# RNF157 E3 ubiquitin ligase RNF157, Homo sapiens

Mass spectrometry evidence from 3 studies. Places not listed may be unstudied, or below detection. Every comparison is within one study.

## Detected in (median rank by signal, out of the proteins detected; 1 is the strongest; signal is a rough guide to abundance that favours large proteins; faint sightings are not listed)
* MCF7 cells; no. 4100 of 7300 (1 study)

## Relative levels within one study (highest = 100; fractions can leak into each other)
* autonomic ganglia cancer cell lines 100, central nervous system cancer cell lines 96, endometrium cancer cell lines 90, soft tissue cancer cell lines 88, down to haematopoietic and lymphoid cancer cell lines 34

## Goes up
* human KOLF2.1J iPSCs differentiated into neurons in culture | day 14 of neuronal differentiation vs undifferentiated iPSCs | quantified only in day 14 (n=5)
* human KOLF2.1J iPSCs differentiated into neurons in culture | day 21 of neuronal differentiation vs undifferentiated iPSCs | quantified only in day 21 (n=5)